Title: STK17B (Serine/threonine-protein kinase 17B), Homo sapiens [O94768]

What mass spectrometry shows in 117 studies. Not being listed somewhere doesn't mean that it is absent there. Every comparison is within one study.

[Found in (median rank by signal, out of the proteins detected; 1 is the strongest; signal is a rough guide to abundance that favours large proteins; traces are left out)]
* NCI-H929 cells | no. 840 of 8500 (1 study)
* tonsil | no. 1400 of 5000 (1 study)
* pelvis | no. 1600 of 5400 (1 study)
* vertebra | no. 1600 of 5700 (1 study)
* sputum | no. 1100 of 2600 (1 study)
* Burkitt lymphoma tumor | no. 1700 of 4900 (1 study)
* vertebra bone marrow | no. 1800 of 5400 (1 study)
* pelvis bone marrow | no. 1900 of 5500 (1 study)
* skull | no. 1800 of 5100 (1 study)
* naive T cells | no. 2100 of 5400 (1 study)
* CD4+ T cells | no. 2600 of 7700 (2 studies, 1600 to 3600)
* JJN-3 cells | no. 2800 of 8400 (1 study)
* CD8+ T cell clones | no. 1700 of 2800 (1 study)
* CD8+ T cells | no. 1700 of 2900 (1 study)
* thymus | no. 1800 of 3100 (1 study)
* peripheral blood mononuclear cells | no. 2600 of 6500 (2 studies, 2300 to 2900)
* MM.1S cells | no. 2700 of 6800 (5 studies, 2100 to 2900)
* NB4 cells | no. 2600 of 6000 (1 study)
* OPM-2 cells | no. 3000 of 8100 (1 study)
* CD4+ CAR-T cells | no. 2400 of 5100 (1 study)
* WaGa cells (Homo sapiens with Merkel cell polyomavirus) | no. 2200 of 4200 (1 study)
* memory T cells | no. 2600 of 5500 (1 study)
* T cells | no. 2300 of 4200 (4 studies, 1800 to 2900)
* CD4+CCR6+ T cells | no. 2500 of 5000 (1 study)
* jejunal enterocytes | no. 2800 of 6200 (1 study)
* HMy2.C1R cells | no. 3200 of 7700 (1 study)
* MOLT-4 cells | no. 2900 of 6100 (1 study)
* blood neutrophils | no. 2500 of 4100 (5 studies, 2200 to 2600)
* granulosa cells | no. 3000 of 5700 (1 study)
* MKL-1 cells (Homo sapiens with Merkel cell polyomavirus) | no. 2500 of 3900 (1 study)
* U-937 cells | no. 2500 of 3700 (1 study)
* synovial fibroblasts | no. 3100 of 6000 (1 study)
* CD8+ CAR-T cells | no. 3300 of 6400 (1 study)
* THP-1 cells | no. 3300 of 5900 (1 study)
* SUM159PT cells | no. 3200 of 5600 (1 study)
* TIG-3 cells | no. 3600 of 6700 (1 study)
* H441 cells | no. 3900 of 7700 (2 studies, 3000 to 4800)
* jejunal mucosa | no. 3500 of 6400 (1 study)
* Ramos cells | no. 3600 of 6600 (1 study)
* AC16 cells (Homo sapiens with Severe acute respiratory syndrome coronavirus 2) | no. 3000 of 4400 (1 study)
* dental pulp stem cells | no. 3000 of 4400 (1 study)
* urothelial cells (Homo sapiens with BK polyomavirus) | no. 4000 of 7500 (1 study)
* HT-29 cells | no. 3900 of 6800 (1 study)
* lymphoma cell lines | no. 4500 of 9100 (1 study)
* MDA-MB-231 cells | no. 3800 of 6200 (2 studies, 1800 to 5700)
* urothelial cells | no. 4100 of 7500 (1 study)
* DLD-1 cells | no. 4700 of 9300 (2 studies)
* MDA-MB-468 cells | no. 3700 of 5600 (1 study)
* OCI-Ly1 cells | no. 4500 of 7900 (1 study)
* SD-1 cells | no. 3800 of 5700 (1 study)
* MDA-MB-231-LM2 cells | no. 3800 of 5600 (1 study)
* HEK293 Flp-In cells | no. 4700 of 8400 (1 study)
* RC-K8 cells | no. 4500 of 7800 (1 study)
* intestinal organoid monolayers (Homo sapiens with microbial community) | no. 4100 of 6300 (1 study)
* SKM-1 cells | no. 4000 of 6000 (1 study)
* U1 cells (Homo sapiens with Human immunodeficiency virus 1) | no. 4400 of 6400 (1 study)
* iPSC-derived endothelial cells | no. 4500 of 6700 (1 study)
* bone marrow mesenchymal stem cells | no. 4600 of 7100 (1 study)
* U2OS cells | no. 4500 of 6700 (1 study)
* osteoblasts | no. 4700 of 7100 (1 study)
* Jurkat cells | no. 4900 of 7500 (7 studies, 3700 to 5300)
* THP-1 macrophages | no. 4800 of 7100 (1 study)
* SK-MEL-28 cells | no. 5900 of 11000 (1 study)
* leukemic stem/progenitor cells | no. 5100 of 7800 (1 study)
* lentoid bodies | no. 5400 of 8700 (1 study)
* LP-1 cells | no. 5300 of 8100 (1 study)
* 1BR3-hTERT cells | no. 5100 of 7400 (1 study)
* MCF10A cells | no. 5100 of 7500 (2 studies, 3900 to 6400)
* PC-3 cells | no. 5700 of 9000 (1 study)
* KBM-7 cells | no. 5300 of 7500 (1 study)
* NALM-6 cells | no. 5500 of 8100 (1 study)
* head and neck squamous cell carcinoma tumor | no. 5900 of 9200 (1 study)
* Flp-In T-REx 293 cells | no. 5700 of 8300 (1 study)
* HT-1080 cells | no. 6100 of 8900 (1 study)
* LS180 cells | no. 7200 of 11000 (1 study)
* Merkel cell carcinoma xenograft tumor (Homo sapiens with Mus musculus) | no. 7500 of 11000 (1 study)

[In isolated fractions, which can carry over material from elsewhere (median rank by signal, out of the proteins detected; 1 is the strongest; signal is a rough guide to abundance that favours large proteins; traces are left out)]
* IMR-90 cells, insoluble fraction | no. 2100 of 7300 (1 study)

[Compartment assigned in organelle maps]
* cytosol (UniProt gives nucleus and cell membrane) | NCI-H2009 cells, HEK293 cells

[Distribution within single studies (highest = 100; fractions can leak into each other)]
* haematopoietic and lymphoid cancer cell lines 100, thyroid cancer cells 81, large intestine cancer cell lines 78, soft tissue cancer cell lines 60, down to prostate cancer cell lines 15
* HCC70 cells 100, HCC1937 cells 56, HCC1954 cells 54, BT-549 cells 46, down to HCC1187 cells 27
* MDA-MB-157 cells 100, HCC1143 cells 83, HCC1419 cells 68, BT-20 cells 66, down to T47D cells 33
* NB4 cells 100, SD-1 cells 41, SKM-1 cells 38, HL-60 cells 26, down to Mono-Mac-6 cells 8
* TALL-104 cells 100, DND-41 cells 79, COG-LL-317 cells 49, KOPN-8 cells 43, down to LC4-1 cells 13

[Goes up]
* human A673 Ewing sarcoma cells with doxycycline-inducible EWSR1-FLI1 shRNA | doxycycline-induced EWSR1-FLI1 knockdown vs untreated | 2× (n=3)
* human acute myeloid leukaemia cells | TGS1 knockdown vs control shRNA | 1.9× (n=3)
* primary B cells isolated from human peripheral blood and cultured | EBV infection (2 days) vs uninfected | 1.6× (n=3)
* surgically resected breast tissue from patients with triple-negative breast cancer | triple-negative breast tumor vs matched adjacent non-tumor tissue | 2.3× (n=9)
* primary chronic lymphocytic leukemia B cells from peripheral blood of patients, cultured ex vivo | 48 h after BCR stimulation vs before stimulation | quantified only in 48 h (n=6)
* human HEK293 cells | COX6B1 knockout vs wild type | 1.9× (n=3)
* human HEK293 cells | ATP5F1B knockout vs wild type | 1.6× (n=3)
* human HFFF-TERT fibroblasts | MG132 (from 2 h after infection) vs no MG132, in vaccinia virus infection at 12 h | 1.7× (n=3)
* human HL-60 acute myeloid leukemia cells | venetoclax-azacitidine resistant subline vs parental | 1.7× (n=4)
* human HL-60 clone 15 cells | sodium butyrate (0.5 mM, 5 days) vs undifferentiated | 1.6× (n=4)
* human HL-60 clone 15 cells | sodium butyrate plus IL-5 (5 days) vs undifferentiated | 1.8× (n=4)
* human hTERT-RPE-1 cells synchronised with palbociclib | 15 h (M/early G1) vs 0 h after release from palbociclib arrest | 1.3× (n=2)
* H9 human embryonic stem cells differentiating into induced neurons by NGN2 induction | day 2 vs day 0 of neuronal differentiation | 1.5× (n=2)
* human induced pluripotent stem cells differentiated into keratinocytes in culture | day 17 of differentiation vs day 0 | 2.9× (n=5)
* human induced pluripotent stem cells differentiated into keratinocytes in culture | passage 0 vs day 17 of differentiation | 1.5× (n=5)
* human jejunal enteroids derived from adult stem cells | apical-out suspension culture vs Matrigel culture, both in differentiation medium for 6 days | 12× (n=4)
* human LX2 hepatic stellate cells | TGFb vs serum-free medium alone | 2.8× (n=3)
* human LX-2 hepatic stellate cell line lysates | TGF-β1 vs untreated | 4.2× (n=6)
* human RC-K8 lymphoma cell clones | ZNF217 knockout vs wild type | 2× (n=4)
* human RD-ES Ewing sarcoma cells with doxycycline-inducible EWSR1-FLI1 shRNA | doxycycline-induced EWSR1-FLI1 knockdown vs untreated | 2.2× (n=3)
* in vitro differentiated human SGBS adipocytes | 10 µM TBBPS vs DMSO (4 days) | 1.7× (n=4)
* in vitro differentiated human SGBS adipocytes | 10 µM TCBPS vs DMSO (4 days) | 1.5× (n=4)
* in vitro differentiated human SGBS adipocytes | 10 µM TBBPS vs DMSO (8 days) | 1.5× (n=4)
* human SH-SY5Y neuroblastoma cells | FT671 vs DMSO, undifferentiated | quantified only in Undiff FT671 (n=3)
* human U1 promonocytic cells latently infected with HIV-1 | prostratin vs untreated | 2.5× (n=3)
* human U1 promonocytic cells latently infected with HIV-1 | DON plus prostratin vs untreated | 1.4× (n=3)

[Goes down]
* primary B cells isolated from human peripheral blood and cultured | EBV infection (14 days) vs uninfected | 1.5× (n=3)
* primary B cells isolated from human peripheral blood and cultured | EBV infection (28 days) vs uninfected | 2.7× (n=3)
* primary normal human bronchial epithelial cells (NHBE) grown in culture | SARS-CoV-2 infection vs mock, both vehicle-treated | quantified only in mock vehicle (n=6)
* human HAP1 wild-type cells | IFNγ vs untreated | 2.7× (n=3)
* human HCC827 lung adenocarcinoma cells | gefitinib-resistant HCC827/GR vs parental HCC827 | 2.9× (n=3)
* human HEK293 cells | BI03058451 (1 µM, 24 h) vs DMSO | 1.6× (n=3)
* human HEK293 cells | cycloheximide (100 µg/ml, 24 h) vs DMSO | 1.4× (n=3)
* human HEK293 cells | CC-885 (1 µM, 24 h) vs DMSO | 1.5× (n=3)
* H9 human embryonic stem cells differentiating into induced neurons by NGN2 induction | day 8 vs day 0 of neuronal differentiation | 1.4× (n=2)
* H9 human embryonic stem cells differentiating into induced neurons by NGN2 induction | day 10 vs day 0 of neuronal differentiation | 1.3× (n=2)
* H9 human embryonic stem cells differentiating into induced neurons by NGN2 induction | day 12 vs day 0 of neuronal differentiation | 1.8× (n=2)
* human induced pluripotent stem cells 201B7 vs human dermal fibroblasts HDF1388 in culture | iPSC 201B7 vs parental dermal fibroblasts | 3.5× (n=3)
* immortalized human KM155C25 skeletal muscle satellite cells | differentiation day 1 (24 h) vs proliferating myoblasts (day -1) | 2.3× (n=3)
* immortalized human KM155C25 skeletal muscle satellite cells | differentiation day 2 (48 h) vs proliferating myoblasts (day -1) | 1.9× (n=3)
* immortalized human KM155C25 skeletal muscle satellite cells | differentiation day 3 (72 h) vs proliferating myoblasts (day -1) | 1.7× (n=3)
* immortalized human KM155C25 skeletal muscle satellite cells | differentiation day 4 (96 h) vs proliferating myoblasts (day -1) | 1.8× (n=3)
* human LX2 hepatic stellate cells | A-83-01 vs no inhibitor, both with TGFb | 2.8× (n=3)
* human LX2 hepatic stellate cells | 25% cell-free amniotic fluid vs none, both with TGFb | 1.9× (n=3)
* human MDA-MB-231 breast cancer cells | palbociclib (7 days) vs DMSO, in serum-containing medium | 1.3× (n=2)
* human MDA-MB-231 breast cancer cells | palbociclib (7 days) vs DMSO, serum-free medium for the last 24 h | 1.5× (n=3)
* human MM.1S multiple myeloma cells | YKL-06-102 (24 h) vs DMSO | 1.3× (n=2)
* human MM.1S multiple myeloma cells | E14 (1 µM, 18 h) vs DMSO | 2.9× (n=4)
* primary human myotubes differentiated in culture from skeletal muscle myoblasts in serum-free medium | day 10 vs day 1 of differentiation, without IGF1 | 2.7× (n=4)
* primary human myotubes differentiated in culture from skeletal muscle myoblasts in serum-free medium | day 10 vs day 1 of differentiation, with IGF1 | 3.3× (n=4)
* human OCI-Ly18 diffuse large B cell lymphoma cells | DOT1L inhibitor plus EZH2 inhibitor vs DMSO | 1.8× (n=4)
* human RPE1 cells arrested in G1 with palbociclib | palbociclib alone (enlarged) vs palbociclib plus Torin1 for 6 days | 1.4× (n=3)
* human RPE1 cells arrested in G1 with palbociclib | enlarged cells vs contact-inhibited cells, both in palbociclib for 6 days | 1.9× (n=3)
* human SH-SY5Y neuroblastoma cells | differentiation for 10 days vs undifferentiated, wild type | 2.2× (n=3)
* PMA-differentiated human THP-1 macrophages | heat-inactivated MVA (12 h) vs mock-infected (12 h) | 1.8× (n=2)

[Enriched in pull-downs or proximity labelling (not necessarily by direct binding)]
* primary high-grade serous ovarian cancer cells derived from patient ascites and cultured ex vivo | 3D spheres enriched for cancer stem cells vs adherent 2D culture | 2.8× (n=10)

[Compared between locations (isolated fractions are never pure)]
* Homo sapiens CD4+ T cells | nucleus vs cytosol, resting cells | 5.2× lower (n=3)
* Homo sapiens CD4+ T cells | membrane/organelle fraction vs cytosol, resting cells | 3.4× lower (n=3)
* Homo sapiens | fibroblast-like synoviocytes vs mesenchymal stromal cells | 2.9× higher (n=5)

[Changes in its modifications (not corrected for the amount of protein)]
* S10 phosphorylation (O94768): human BL-2 Burkitt lymphoma cells | 30 min anti-IgM stimulation vs unstimulated, both with DMSO solvent | 3.8× higher (n=2)
* S10 phosphorylation (O94768): human DLD-1 cells | 10% serum (10 min) vs untreated | 15× higher (n=4)
* S10 phosphorylation (O94768): human ML-1 cells | 10% serum (10 min) vs untreated | 34× higher (n=4)
* S10 phosphorylation (O94768): human RPE-1 retinal pigment epithelial cells | kinase-dead DYRK1A(K188R)-SFB vs wild-type DYRK1A-SFB overexpression | 2× higher (n=4)
* S10 phosphorylation (O94768): human skin-derived mast cells cultured from skin | SCF (8 min) vs untreated | quantified only in SCF 8 min (n=3)
* S10 phosphorylation (O94768): human skin-derived mast cells cultured from skin | SCF (30 min) vs untreated | quantified only in SCF 30 min (n=3)
* S10 phosphorylation (O94768): human skin-derived mast cells cultured from foreskin tissue | SCF (8 min) vs untreated | quantified only in SCF 8 min (n=3)
* S10 phosphorylation (O94768): human skin-derived mast cells cultured from foreskin tissue | SCF (30 min) vs untreated | quantified only in SCF 30 min (n=3)
* S10 phosphorylation (O94768): human WM239a melanoma cells stably expressing BRAF V600E | trametinib (1 µM, 2 h) vs DMSO | 7.1× lower (n=4)
* S12 phosphorylation (O94768): human BL-2 Burkitt lymphoma cells | 30 min anti-IgM stimulation vs unstimulated, both with DMSO solvent | 3.8× higher (n=2)
* S12 phosphorylation (O94768): human BT-474 cells | 10% serum (10 min) vs untreated | 68× higher (n=4)
* S12 phosphorylation (O94768): human skin-derived mast cells cultured from skin | SCF (8 min) vs untreated | quantified only in SCF 8 min (n=3)
* S12 phosphorylation (O94768): human skin-derived mast cells cultured from skin | SCF (30 min) vs untreated | quantified only in SCF 30 min (n=3)
* S12 phosphorylation (O94768): human skin-derived mast cells cultured from foreskin tissue | SCF (8 min) vs untreated | quantified only in SCF 8 min (n=3)
* S12 phosphorylation (O94768): human skin-derived mast cells cultured from foreskin tissue | SCF (30 min) vs untreated | quantified only in SCF 30 min (n=3)